**DGDG 18:2_18:2**

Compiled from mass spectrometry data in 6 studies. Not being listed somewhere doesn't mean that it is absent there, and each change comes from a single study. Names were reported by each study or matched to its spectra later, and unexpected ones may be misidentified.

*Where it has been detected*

- shoot (Arabidopsis thaliana); 1 study
- latex (Hevea brasiliensis); 1 study
- latex (Hevea pauciflora); 1 study
- latex (Hevea spruceana); 1 study
- jejunum lumen (Homo sapiens); 1 study
- stool (Homo sapiens); 1 study
- cecal contents (Mus musculus); 1 study
- cecal contents (Mus musculus with Clostridioides difficile); 1 study
- feces (Mus musculus); 1 study

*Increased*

- heat stress (38 °C, 1 day) vs control (22 °C) — upper-ground parts of 17-day-old Arabidopsis thaliana Col-0 plants grown on agar plates — 3-fold (n=3)

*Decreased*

- 30 h after C. difficile challenge vs before challenge — cecal content of cefoperazone-treated adult C57BL/6 mice — 2.7-fold (n=7)